Protein abundance in human HEK293T cells expressing GFP-tagged nucleolin (1 to 458 of 5503)

HEK293T cells, a human embryonic kidney line, were transfected with a plasmid encoding nucleolin (NCL) fused to GFP. Twenty-four hours later they received the control treatment for 16 hours, as the untreated comparison for NCL-ZATAC#20, a compound designed to trigger degradation of nucleolin. Cleared lysates were analysed by label-free data-independent acquisition. Nucleolin is an abundant nucleolar protein involved in ribosome biogenesis.

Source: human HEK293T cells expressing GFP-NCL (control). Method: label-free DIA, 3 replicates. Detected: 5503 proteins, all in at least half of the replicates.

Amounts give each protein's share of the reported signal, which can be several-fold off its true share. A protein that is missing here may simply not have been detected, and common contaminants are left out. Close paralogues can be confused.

H4C1 – Histone H4	3.5%
MIF – Macrophage migration inhibitory factor	1.7%
TUBA1C – Tubulin alpha-1C chain	1.4%
TUBB – Tubulin beta chain	1.3%
GAPDH – Glyceraldehyde-3-phosphate dehydrogenase	1.2%
CSE1L – Exportin-2	1.2%
RPS27A – Ubiquitin-ribosomal protein eS31 fusion protein	1.1%
H2AC21 – Histone H2A type 2-B	1%
HSP90AB1 – Heat shock protein HSP 90-beta	1%
PPIA – Peptidyl-prolyl cis-trans isomerase A	1%
H3-7 – Histone H3-7	0.97%
NPM1 – Nucleophosmin	0.93%
HNRNPA2B1 – Heterogeneous nuclear ribonucleoproteins A2/B1	0.93%
ACTG1 – Actin, cytoplasmic 2	0.83%
CKB – Creatine kinase B-type	0.78%
NCL – Nucleolin	0.72%
HSPA1A/HSPA1B – Heat shock 70 kDa protein 1A	0.71%
TUBA4A – Tubulin alpha-4A chain	0.62%
ENO1 – Alpha-enolase	0.57%
EEF1A1/EEF1A1P5 – Elongation factor 1-alpha 1	0.54%
LDHB – L-lactate dehydrogenase B chain	0.48%
HSPA8 – Heat shock cognate 71 kDa protein	0.47%
HSPA7 – Putative heat shock 70 kDa protein 7	0.4%
HNRNPK – Heterogeneous nuclear ribonucleoprotein K	0.36%
YWHAE – 14-3-3 protein epsilon	0.36%
EIF4A1 – Eukaryotic initiation factor 4A-I	0.36%
LDHA – L-lactate dehydrogenase A chain	0.36%
PTMA – Prothymosin alpha	0.34%
TUBB4A – Tubulin beta-4A chain	0.34%
H1-4 – Histone H1.4	0.33%
DDX17 – Probable ATP-dependent RNA helicase DDX17	0.32%
HNRNPU – Heterogeneous nuclear ribonucleoprotein U	0.32%
EEF1A2 – Elongation factor 1-alpha 2	0.32%
PFN1 – Profilin-1	0.31%
ALDOA – Fructose-bisphosphate aldolase A	0.31%
RPL30 – Large ribosomal subunit protein eL30	0.29%
HSPA5 – Endoplasmic reticulum chaperone BiP	0.28%
RPS3 – Small ribosomal subunit protein uS3	0.28%
RPS13 – Small ribosomal subunit protein uS15	0.27%
EEF2 – Elongation factor 2	0.27%
UBA1 – Ubiquitin-like modifier-activating enzyme 1	0.26%
RPLP2 – Large ribosomal subunit protein P2	0.26%
PGK1 – Phosphoglycerate kinase 1	0.25%
SLC25A5 – ADP/ATP translocase 2	0.24%
RPL4 – Large ribosomal subunit protein uL4	0.24%
TAGLN2 – Transgelin-2	0.23%
HSPD1 – 60 kDa heat shock protein, mitochondrial	0.23%
ILF3 – Interleukin enhancer-binding factor 3	0.23%
RPS9 – Small ribosomal subunit protein uS4	0.23%
ACTB – Actin, cytoplasmic 1	0.22%
RPL22 – Large ribosomal subunit protein eL22	0.22%
TXN – Thioredoxin	0.22%
RPL27A – Large ribosomal subunit protein uL15	0.22%
HNRNPH1 – Heterogeneous nuclear ribonucleoprotein H	0.21%
SNRPE – Small nuclear ribonucleoprotein E	0.21%
HSPE1 – 10 kDa heat shock protein, mitochondrial	0.21%
RPL7 – Large ribosomal subunit protein uL30	0.21%
H2BC12/H2BC12L/H2BC5/… – Histone H2B type 1-K	0.21%
HNRNPM – Heterogeneous nuclear ribonucleoprotein M	0.21%
ATP5F1A – ATP synthase F(1) complex subunit alpha, mitochondrial	0.21%
NAP1L1 – Nucleosome assembly protein 1-like 1	0.2%
ANP32A – Acidic leucine-rich nuclear phosphoprotein 32 family member A	0.2%
PKM – Pyruvate kinase PKM	0.2%
NACA – Nascent polypeptide-associated complex subunit alpha, muscle-specific form	0.2%
RAN – GTP-binding nuclear protein Ran	0.2%
HNRNPA3 – Heterogeneous nuclear ribonucleoprotein A3	0.19%
PEBP1 – Phosphatidylethanolamine-binding protein 1	0.19%
HSP90B1 – Endoplasmin	0.19%
CCT3 – T-complex protein 1 subunit gamma	0.19%
TPI1 – Triosephosphate isomerase	0.18%
PCBP2 – Poly(rC)-binding protein 2	0.18%
PRPS1 – Ribose-phosphate pyrophosphokinase 1	0.18%
HNRNPD – Heterogeneous nuclear ribonucleoprotein D0	0.18%
RPL31 – Large ribosomal subunit protein eL31	0.18%
RPSA – Small ribosomal subunit protein uS2	0.18%
ATP5F1B – ATP synthase F(1) complex subunit beta, mitochondrial	0.18%
CCT8 – T-complex protein 1 subunit theta	0.17%
VIM – Vimentin	0.17%
LARP4 – La-related protein 4	0.17%
CFL1 – Cofilin-1	0.17%
H2BC11/H2BC17/H2BC3/… – Histone H2B type 1-J	0.17%
RPL18 – Large ribosomal subunit protein eL18	0.16%
RPS28 – Small ribosomal subunit protein eS28	0.16%
HSP90AA1 – Heat shock protein HSP 90-alpha	0.16%
RPS8 – Small ribosomal subunit protein eS8	0.16%
EEF1G – Elongation factor 1-gamma	0.16%
NME1 – Nucleoside diphosphate kinase A	0.16%
HNRNPC – Heterogeneous nuclear ribonucleoproteins C1/C2	0.16%
ANP32B – Acidic leucine-rich nuclear phosphoprotein 32 family member B	0.16%
CANX – Calnexin	0.16%
MDH2 – Malate dehydrogenase, mitochondrial	0.15%
TCP1 – T-complex protein 1 subunit alpha	0.15%
FUS – RNA-binding protein FUS	0.15%
RPL23 – Large ribosomal subunit protein uL14	0.15%
PRDX6 – Peroxiredoxin-6	0.15%
H2AZ1/H2AZ2 – Histone H2A.Z	0.15%
KPNA2 – Importin subunit alpha-1	0.15%
PRDX1 – Peroxiredoxin-1	0.14%
HSPA9 – Stress-70 protein, mitochondrial	0.14%
RPS23 – Small ribosomal subunit protein uS12	0.14%
HSPA4 – Heat shock 70 kDa protein 4	0.14%
RPS4X – Small ribosomal subunit protein eS4, X isoform	0.14%
RPS16 – Small ribosomal subunit protein uS9	0.14%
FASN – Fatty acid synthase	0.14%
RPL13 – Large ribosomal subunit protein eL13	0.14%
PARK7 – Parkinson disease protein 7	0.14%
PRDX3 – Thioredoxin-dependent peroxide reductase, mitochondrial	0.13%
RACK1 – Small ribosomal subunit protein RACK1	0.13%
RPS12 – Small ribosomal subunit protein eS12	0.13%
CCT7 – T-complex protein 1 subunit eta	0.13%
DDT – D-dopachrome decarboxylase	0.13%
SET – Protein SET	0.13%
RPL6 – Large ribosomal subunit protein eL6	0.13%
RPS17 – Small ribosomal subunit protein eS17	0.13%
RPS10 – Small ribosomal subunit protein eS10	0.13%
NONO – Non-POU domain-containing octamer-binding protein	0.13%
RAB1A – Ras-related protein Rab-1A	0.13%
DDX3X – ATP-dependent RNA helicase DDX3X	0.12%
CCT4 – T-complex protein 1 subunit delta	0.12%
PAICS – Bifunctional phosphoribosylaminoimidazole carboxylase/phosphoribosylaminoimidazole succinocarboxamide synthetase	0.12%
TRIM28 – Transcription intermediary factor 1-beta	0.12%
ACTA2/ACTG2/ACTC1/… – Actin, aortic smooth muscle	0.12%
VCP – Transitional endoplasmic reticulum ATPase	0.12%
PLS3 – Plastin-3	0.12%
SERBP1 – SERPINE1 mRNA-binding protein 1	0.12%
BSG – Basigin	0.12%
GSTP1 – Glutathione S-transferase P	0.12%
RPS6 – Small ribosomal subunit protein eS6	0.12%
TUFM – Elongation factor Tu, mitochondrial	0.12%
MATR3 – Matrin-3	0.12%
ILF2 – Interleukin enhancer-binding factor 2	0.12%
PTBP1 – Polypyrimidine tract-binding protein 1	0.12%
PABPC1 – Polyadenylate-binding protein 1	0.12%
PDIA6 – Protein disulfide-isomerase A6	0.11%
GOT2 – Aspartate aminotransferase, mitochondrial	0.11%
MYH9 – Myosin-9	0.11%
PCBP1 – Poly(rC)-binding protein 1	0.11%
EIF5A – Eukaryotic translation initiation factor 5A-1	0.11%
PARP1 – Poly [ADP-ribose] polymerase 1	0.11%
SOD1 – Superoxide dismutase [Cu-Zn]	0.11%
GPI – Glucose-6-phosphate isomerase	0.11%
KHSRP – Far upstream element-binding protein 2	0.11%
RPLP0 – Large ribosomal subunit protein uL10	0.11%
CLIC1 – Chloride intracellular channel protein 1	0.11%
ARF5 – ADP-ribosylation factor 5	0.11%
SNRPGP15/SNRPG – Putative small nuclear ribonucleoprotein G-like protein 15	0.11%
RPS3A – Small ribosomal subunit protein eS1	0.11%
DDX5 – Probable ATP-dependent RNA helicase DDX5	0.11%
HNRNPA1 – Heterogeneous nuclear ribonucleoprotein A1	0.11%
RPL9 – Large ribosomal subunit protein uL6	0.11%
TUBB6 – Tubulin beta-6 chain	0.11%
PGAM1 – Phosphoglycerate mutase 1	0.1%
DDX39B – Spliceosome RNA helicase DDX39B	0.1%
MDH1 – Malate dehydrogenase, cytoplasmic	0.1%
PTGES3 – Prostaglandin E synthase 3	0.1%
VDAC2 – Non-selective voltage-gated ion channel VDAC2	0.1%
SRSF3 – Serine/arginine-rich splicing factor 3	0.1%
PHGDH – D-3-phosphoglycerate dehydrogenase	0.099%
SNRPD3 – Small nuclear ribonucleoprotein Sm D3	0.098%
PHB2 – Prohibitin-2	0.097%
SLC25A6 – ADP/ATP translocase 3	0.097%
XRCC6 – X-ray repair cross-complementing protein 6	0.097%
AHCY – Adenosylhomocysteinase	0.096%
RPS21 – Small ribosomal subunit protein eS21	0.095%
PRDX2 – Peroxiredoxin-2	0.095%
XRCC5 – X-ray repair cross-complementing protein 5	0.094%
TRAP1 – Heat shock protein 75 kDa, mitochondrial	0.093%
KCTD12 – BTB/POZ domain-containing protein KCTD12	0.093%
PHB1 – Prohibitin 1	0.092%
MT-CO2 – Cytochrome c oxidase subunit 2	0.092%
EIF4H – Eukaryotic translation initiation factor 4H	0.091%
DHX9 – ATP-dependent RNA helicase A	0.09%
C1QBP – Complement component 1 Q subcomponent-binding protein, mitochondrial	0.089%
SYNCRIP – Heterogeneous nuclear ribonucleoprotein Q	0.089%
PPP2CA – Serine/threonine-protein phosphatase 2A catalytic subunit alpha isoform	0.087%
DCTPP1 – dCTP pyrophosphatase 1	0.085%
CAND1 – Cullin-associated NEDD8-dissociated protein 1	0.085%
EIF3B – Eukaryotic translation initiation factor 3 subunit B	0.085%
LAMP2 – Lysosome-associated membrane glycoprotein 2	0.085%
HNRNPA0 – Heterogeneous nuclear ribonucleoprotein A0	0.084%
U2AF2 – Splicing factor U2AF 65 kDa subunit	0.084%
CLTC – Clathrin heavy chain 1	0.084%
RPS15A – Small ribosomal subunit protein uS8	0.084%
COPA – Coatomer subunit alpha	0.083%
SLC25A4 – ADP/ATP translocase 1	0.082%
GLO1 – Lactoylglutathione lyase	0.082%
CAD – Multifunctional protein CAD	0.082%
TPM4 – Tropomyosin alpha-4 chain	0.081%
RPL8 – Large ribosomal subunit protein uL2	0.081%
PCMT1 – Protein-L-isoaspartate(D-aspartate) O-methyltransferase	0.081%
SRSF7 – Serine/arginine-rich splicing factor 7	0.08%
AHNAK2 – Protein AHNAK2	0.079%
VDAC1 – Non-selective voltage-gated ion channel VDAC1	0.079%
RPL24 – Large ribosomal subunit protein eL24	0.079%
ETF1 – Eukaryotic peptide chain release factor subunit 1	0.079%
PCNA – Proliferating cell nuclear antigen	0.078%
ALDOC – Fructose-bisphosphate aldolase C	0.076%
CUTA – Protein CutA	0.076%
CACYBP – Calcyclin-binding protein	0.075%
HNRNPDL – Heterogeneous nuclear ribonucleoprotein D-like	0.075%
PGD – 6-phosphogluconate dehydrogenase, decarboxylating	0.075%
RBMX – RNA-binding motif protein, X chromosome	0.074%
RPL36 – Large ribosomal subunit protein eL36	0.074%
DDX21 – Nucleolar RNA helicase 2	0.074%
CALM1/CALM2/CALM3 – Calmodulin-1	0.074%
HNRNPL – Heterogeneous nuclear ribonucleoprotein L	0.073%
RPL7A – Large ribosomal subunit protein eL8	0.073%
PPIB – Peptidyl-prolyl cis-trans isomerase B	0.073%
CCT2 – T-complex protein 1 subunit beta	0.072%
PRMT1 – Protein arginine N-methyltransferase 1	0.072%
ACLY – ATP-citrate synthase	0.071%
SKIC8 – Superkiller complex protein 8	0.071%
AIFM1 – Apoptosis-inducing factor 1, mitochondrial	0.071%
DHX15 – ATP-dependent RNA helicase DHX15	0.071%
RBBP7 – Histone-binding protein RBBP7	0.071%
TRA2B – Transformer-2 protein homolog beta	0.07%
PGRMC1 – Membrane-associated progesterone receptor component 1	0.07%
APRT – Adenine phosphoribosyltransferase	0.07%
AHSA1 – Activator of 90 kDa heat shock protein ATPase homolog 1	0.07%
GANAB – Neutral alpha-glucosidase AB	0.069%
STMN1 – Stathmin	0.069%
SRP14 – Signal recognition particle 14 kDa protein	0.069%
HPRT1 – Hypoxanthine-guanine phosphoribosyltransferase	0.069%
PPA2 – Inorganic pyrophosphatase 2, mitochondrial	0.069%
VTA1 – Vacuolar protein sorting-associated protein VTA1 homolog	0.068%
RARS1 – Arginine--tRNA ligase, cytoplasmic	0.068%
CBR1 – Carbonyl reductase [NADPH] 1	0.068%
STIP1 – Stress-induced-phosphoprotein 1	0.067%
NASP – Nuclear autoantigenic sperm protein	0.066%
HNRNPR – Heterogeneous nuclear ribonucleoprotein R	0.066%
CLNS1A – Methylosome subunit pICln	0.066%
PSMC3 – 26S proteasome regulatory subunit 6A	0.066%
ERH – Enhancer of rudimentary homolog	0.066%
NME2P1 – Putative nucleoside diphosphate kinase	0.065%
RANBP1 – Ran-specific GTPase-activating protein	0.065%
SNRNP70 – U1 small nuclear ribonucleoprotein 70 kDa	0.065%
ATP1A1 – Sodium/potassium-transporting ATPase subunit alpha-1	0.065%
UBE2K – Ubiquitin-conjugating enzyme E2 K	0.065%
RPS19 – Small ribosomal subunit protein eS19	0.065%
RPL18A – Large ribosomal subunit protein eL20	0.065%
EIF3A – Eukaryotic translation initiation factor 3 subunit A	0.064%
RPS24 – Small ribosomal subunit protein eS24	0.064%
STRAP – Serine-threonine kinase receptor-associated protein	0.064%
PRKCSH – Glucosidase 2 subunit beta	0.063%
RPLP1 – Large ribosomal subunit protein P1	0.063%
RPS14 – Small ribosomal subunit protein uS11	0.062%
HSP90AB4P – Putative heat shock protein HSP 90-beta 4	0.062%
PSMD11 – 26S proteasome non-ATPase regulatory subunit 11	0.062%
KPNB1 – Importin subunit beta-1	0.062%
GSTO1 – Glutathione S-transferase omega-1	0.062%
BLMH – Bleomycin hydrolase	0.062%
RSL1D1 – Ribosomal L1 domain-containing protein 1	0.062%
CCT6A – T-complex protein 1 subunit zeta	0.061%
ACOT7 – Cytosolic acyl coenzyme A thioester hydrolase	0.061%
H1-10 – Histone H1.10	0.061%
RPL14 – Large ribosomal subunit protein eL14	0.061%
MTHFD1 – C-1-tetrahydrofolate synthase, cytoplasmic	0.061%
MCM7 – DNA replication licensing factor MCM7	0.061%
FXR2 – RNA-binding protein FXR2	0.06%
GMPS – GMP synthase [glutamine-hydrolyzing]	0.06%
RPS11 – Small ribosomal subunit protein uS17	0.06%
YBX3 – Y-box-binding protein 3	0.06%
VDAC3 – Non-selective voltage-gated ion channel VDAC3	0.06%
LRPPRC – Leucine-rich PPR motif-containing protein, mitochondrial	0.06%
RPS26 – Small ribosomal subunit protein eS26	0.06%
DARS1 – Aspartate--tRNA ligase, cytoplasmic	0.06%
MCM3 – DNA replication licensing factor MCM3	0.06%
PA2G4 – Proliferation-associated protein 2G4	0.06%
ST13 – Hsc70-interacting protein	0.059%
PPAT – Amidophosphoribosyltransferase	0.059%
ELAVL1 – ELAV-like protein 1	0.059%
CYCS – Cytochrome c	0.059%
ATP5PO – ATP synthase peripheral stalk subunit OSCP, mitochondrial	0.059%
YWHAZ – 14-3-3 protein zeta/delta	0.059%
RAP1A – Ras-related protein Rap-1A	0.059%
UBE2M – NEDD8-conjugating enzyme Ubc12	0.058%
LRRC59 – Leucine-rich repeat-containing protein 59	0.058%
EIF3I – Eukaryotic translation initiation factor 3 subunit I	0.058%
GART – Trifunctional purine biosynthetic protein adenosine-3	0.058%
CAPZA1 – F-actin-capping protein subunit alpha-1	0.058%
CAP1 – Adenylyl cyclase-associated protein 1	0.058%
ALYREF – THO complex subunit 4	0.058%
SRM – Spermidine synthase	0.058%
SRSF9 – Serine/arginine-rich splicing factor 9	0.058%
SSR4 – Translocon-associated protein subunit delta	0.058%
RTCB – RNA-splicing ligase RtcB homolog	0.057%
SF1 – Splicing factor 1	0.057%
RBM39 – RNA-binding protein 39	0.057%
MARS1 – Methionine--tRNA ligase, cytoplasmic	0.057%
PCBP3 – Poly(rC)-binding protein 3	0.057%
IARS1 – Isoleucine--tRNA ligase, cytoplasmic	0.056%
RAB5C – Ras-related protein Rab-5C	0.056%
EPRS1 – Bifunctional glutamate/proline--tRNA ligase	0.056%
RPL5 – Large ribosomal subunit protein uL18	0.056%
MCM5 – DNA replication licensing factor MCM5	0.056%
SF3B3 – Splicing factor 3B subunit 3	0.056%
UBQLN1 – Ubiquilin-1	0.056%
COX4I1 – Cytochrome c oxidase subunit 4 isoform 1, mitochondrial	0.056%
FKBP4 – Peptidyl-prolyl cis-trans isomerase FKBP4	0.056%
SRSF2 – Serine/arginine-rich splicing factor 2	0.055%
PDIA3 – Protein disulfide-isomerase A3	0.055%
RPL10A – Large ribosomal subunit protein uL1	0.055%
YWHAQ – 14-3-3 protein theta	0.055%
RPL27 – Large ribosomal subunit protein eL27	0.055%
GDI2 – Rab GDP dissociation inhibitor beta	0.055%
DDX1 – ATP-dependent RNA helicase DDX1	0.055%
HSPA4L – Heat shock 70 kDa protein 4L	0.054%
PRMT5 – Protein arginine N-methyltransferase 5	0.054%
HNRNPF – Heterogeneous nuclear ribonucleoprotein F	0.054%
TKT – Transketolase	0.054%
ADRM1 – Proteasomal ubiquitin receptor ADRM1	0.054%
TIMM13 – Mitochondrial import inner membrane translocase subunit Tim13	0.054%
ACAT1 – Acetyl-CoA acetyltransferase, mitochondrial	0.053%
NEDD8 – Ubiquitin-like protein NEDD8	0.053%
CTPS1 – CTP synthase 1	0.053%
SSRP1 – FACT complex subunit SSRP1	0.053%
ALDH18A1 – Delta-1-pyrroline-5-carboxylate synthase	0.053%
SHMT2 – Serine hydroxymethyltransferase, mitochondrial	0.053%
SF3B1 – Splicing factor 3B subunit 1	0.053%
RUVBL1 – RuvB-like 1	0.052%
RBM12 – RNA-binding protein 12	0.052%
FAU – Ubiquitin-like FUBI-ribosomal protein eS30 fusion protein	0.052%
RCC2 – Protein RCC2	0.052%
CNBP – CCHC-type zinc finger nucleic acid binding protein	0.052%
RPS25 – Small ribosomal subunit protein eS25	0.052%
SUPT16H – FACT complex subunit SPT16	0.052%
PFDN2 – Prefoldin subunit 2	0.051%
HSD17B4 – Peroxisomal multifunctional enzyme type 2	0.051%
CTTN – Src substrate cortactin	0.051%
DEK – Protein DEK	0.051%
RPS2 – Small ribosomal subunit protein uS5	0.051%
FABP5 – Fatty acid-binding protein 5	0.051%
SUB1 – Activated RNA polymerase II transcriptional coactivator p15	0.051%
RPS5 – Small ribosomal subunit protein uS7	0.051%
ETFA – Electron transfer flavoprotein subunit alpha, mitochondrial	0.05%
TFRC – Transferrin receptor protein 1	0.05%
UBE2L3 – Ubiquitin-conjugating enzyme E2 L3	0.05%
EIF3C – Eukaryotic translation initiation factor 3 subunit C	0.05%
PSMA4 – Proteasome subunit alpha type-4	0.05%
TCOF1 – Treacle protein	0.05%
PNP – Purine nucleoside phosphorylase	0.05%
PPP2R1A – Serine/threonine-protein phosphatase 2A 65 kDa regulatory subunit A alpha isoform	0.05%
CALR – Calreticulin	0.049%
PDIA4 – Protein disulfide-isomerase A4	0.049%
SLC3A2 – Amino acid transporter heavy chain SLC3A2	0.049%
ATP1B3 – Sodium/potassium-transporting ATPase subunit beta-3	0.049%
PRKDC – DNA-dependent protein kinase catalytic subunit	0.049%
DYNC1H1 – Cytoplasmic dynein 1 heavy chain 1	0.049%
RPL28 – Large ribosomal subunit protein eL28	0.049%
CPNE3 – Copine-3	0.049%
RPN1 – Dolichyl-diphosphooligosaccharide--protein glycosyltransferase subunit 1	0.049%
PRPF8 – Pre-mRNA-processing-splicing factor 8	0.048%
EIF3F – Eukaryotic translation initiation factor 3 subunit F	0.048%
SLC1A5 – Neutral amino acid transporter B(0)	0.048%
TOMM40 – Mitochondrial import receptor subunit TOM40 homolog	0.048%
FLNA – Filamin-A	0.048%
PSMB1 – Proteasome subunit beta type-1	0.048%
MTHFD2 – Bifunctional methylenetetrahydrofolate dehydrogenase/cyclohydrolase, mitochondrial	0.048%
MTAP – S-methyl-5'-thioadenosine phosphorylase	0.048%
RAB7A – Ras-related protein Rab-7a	0.048%
LUC7L2 – Putative RNA-binding protein Luc7-like 2	0.048%
CKMT1A – Creatine kinase U-type, mitochondrial	0.048%
NPEPPS – Puromycin-sensitive aminopeptidase	0.048%
DUT – Deoxyuridine 5'-triphosphate nucleotidohydrolase, mitochondrial	0.047%
TMEM109 – Voltage-gated monoatomic cation channel TMEM109	0.047%
LAP3 – Cytosol aminopeptidase	0.047%
RPL13A – Large ribosomal subunit protein uL13	0.047%
DNPH1 – 5-hydroxymethyl-dUMP N-hydrolase	0.047%
HADHA – Trifunctional enzyme subunit alpha, mitochondrial	0.046%
ETFB – Electron transfer flavoprotein subunit beta	0.046%
RPL10 – Large ribosomal subunit protein uL16	0.046%
HSPH1 – Heat shock protein 105 kDa	0.046%
MCM2 – DNA replication licensing factor MCM2	0.046%
WDR77 – Methylosome protein WDR77	0.046%
CDC37 – Hsp90 co-chaperone Cdc37	0.046%
NDUFV2 – NADH dehydrogenase [ubiquinone] flavoprotein 2, mitochondrial	0.046%
DDOST – Dolichyl-diphosphooligosaccharide--protein glycosyltransferase 48 kDa subunit	0.046%
DDX46 – Probable ATP-dependent RNA helicase DDX46	0.046%
SNRNP200 – U5 small nuclear ribonucleoprotein 200 kDa helicase	0.045%
ANXA5 – Annexin A5	0.045%
PSMB6 – Proteasome subunit beta type-6	0.045%
SFPQ – Splicing factor, proline- and glutamine-rich	0.045%
CCT5 – T-complex protein 1 subunit epsilon	0.045%
HNRNPH3 – Heterogeneous nuclear ribonucleoprotein H3	0.045%
CNOT1 – CCR4-NOT transcription complex subunit 1	0.045%
FUBP1 – Far upstream element-binding protein 1	0.045%
PRDX5 – Peroxiredoxin-5, mitochondrial	0.045%
HK1 – Hexokinase-1	0.045%
SNRPB/SNRPN – Small nuclear ribonucleoprotein-associated proteins B and B'	0.045%
PSMD12 – 26S proteasome non-ATPase regulatory subunit 12	0.044%
PSAT1 – Phosphoserine aminotransferase	0.044%
HNRNPAB – Heterogeneous nuclear ribonucleoprotein A/B	0.044%
VARS1 – Valine--tRNA ligase	0.044%
HSD17B10 – 3-hydroxyacyl-CoA dehydrogenase type-2	0.044%
ADSS2 – Adenylosuccinate synthetase isozyme 2	0.044%
ASNS – Asparagine synthetase [glutamine-hydrolyzing]	0.043%
EFTUD2 – 116 kDa U5 small nuclear ribonucleoprotein component	0.043%
HDAC2 – Histone deacetylase 2	0.043%
EIF2S3 – Eukaryotic translation initiation factor 2 subunit 3	0.043%
NSDHL – Sterol-4-alpha-carboxylate 3-dehydrogenase, decarboxylating	0.043%
ATP5F1C – ATP synthase F(1) complex subunit gamma, mitochondrial	0.043%
SRSF1 – Serine/arginine-rich splicing factor 1	0.043%
ANP32E – Acidic leucine-rich nuclear phosphoprotein 32 family member E	0.043%
RNPS1 – RNA-binding protein with serine-rich domain 1	0.043%
MSN – Moesin	0.043%
TBCA – Tubulin-specific chaperone A	0.043%
DDB1 – DNA damage-binding protein 1	0.043%
SRSF11 – Serine/arginine-rich splicing factor 11	0.043%
PRDX4 – Peroxiredoxin-4	0.043%
GRWD1 – Glutamate-rich WD repeat-containing protein 1	0.043%
RPL21 – Large ribosomal subunit protein eL21	0.043%
MRTO4 – mRNA turnover protein 4 homolog	0.043%
FLNB – Filamin-B	0.042%
IPO4 – Importin-4	0.042%
ATIC – Bifunctional purine biosynthesis protein ATIC	0.042%
EEF1D – Elongation factor 1-delta	0.042%
EIF3G – Eukaryotic translation initiation factor 3 subunit G	0.042%
RUVBL2 – RuvB-like 2	0.042%
RRM1 – Ribonucleoside-diphosphate reductase large subunit	0.042%
RPL3 – Large ribosomal subunit protein uL3	0.042%
PSMA6 – Proteasome subunit alpha type-6	0.042%
PRPF19 – Pre-mRNA-processing factor 19	0.042%
RANGAP1 – Ran GTPase-activating protein 1	0.042%
RHOA – Transforming protein RhoA	0.042%
ACP1 – Low molecular weight phosphotyrosine protein phosphatase	0.042%
MCM6 – DNA replication licensing factor MCM6	0.041%
UBA2 – SUMO-activating enzyme subunit 2	0.041%
G3BP1 – Ras GTPase-activating protein-binding protein 1	0.041%
KHDRBS1 – KH domain-containing, RNA-binding, signal transduction-associated protein 1	0.041%
SRRT – Serrate RNA effector molecule homolog	0.041%
ACTR2 – Actin-related protein 2	0.041%
PYCR1 – Pyrroline-5-carboxylate reductase 1, mitochondrial	0.041%
COPB1 – Coatomer subunit beta	0.041%
HMGB1 – High mobility group protein B1	0.041%
DNAJC7 – DnaJ homolog subfamily C member 7	0.041%
PABPN1 – Polyadenylate-binding protein 2	0.041%
SAFB – Scaffold attachment factor B1	0.041%
XPOT – Exportin-T	0.04%
GLRX3 – Glutaredoxin-3	0.04%
PDHA1 – Pyruvate dehydrogenase E1 component subunit alpha, somatic form, mitochondrial	0.04%
SERPINH1 – Serpin H1	0.04%
SSB – Lupus La protein	0.04%
NARS1 – Asparagine--tRNA ligase, cytoplasmic	0.04%
SNRPD1 – Small nuclear ribonucleoprotein Sm D1	0.04%
SLC25A11 – Mitochondrial 2-oxoglutarate/malate carrier protein	0.04%
NOP58 – Nucleolar protein 58	0.04%
ACACA – Acetyl-CoA carboxylase 1	0.04%
TARS1 – Threonine--tRNA ligase 1, cytoplasmic	0.04%
NEFM – Neurofilament medium polypeptide	0.04%
TIMM8A – Mitochondrial import inner membrane translocase subunit Tim8 A	0.04%
ATP6V1E1 – V-type proton ATPase subunit E 1	0.039%
CSTB – Cystatin-B	0.039%
PSMA2 – Proteasome subunit alpha type-2	0.039%
KIF23 – Kinesin-like protein KIF23	0.039%
EIF4A3 – Eukaryotic initiation factor 4A-III	0.039%
NAA10 – N-alpha-acetyltransferase 10	0.039%
TMPO – Lamina-associated polypeptide 2, isoform alpha	0.039%
PDCD5 – Programmed cell death protein 5	0.039%

Histones, tubulins, glycolytic enzymes such as GAPDH and enolase, and heat shock chaperones lead the list, as expected for a proliferating cultured cell line. Nucleolin ranks among the most abundant proteins; its level here likely combines the endogenous protein with the transfected GFP fusion. Creatine kinase B is prominent, which fits the neuronal-like features often seen in HEK293-derived cells. Values are each protein's share of total measured intensity, not absolute amounts.